## LOC100306508 – Transducin beta-like protein 2, Glycine max

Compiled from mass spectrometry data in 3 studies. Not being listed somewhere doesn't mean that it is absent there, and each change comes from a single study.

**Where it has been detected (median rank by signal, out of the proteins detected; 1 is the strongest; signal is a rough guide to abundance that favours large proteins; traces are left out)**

- alternative protein food: #1500 of 4300 (1 study)
- radicle: #1400 of 3100 (1 study)
- root: #3700 of 5500 (1 study)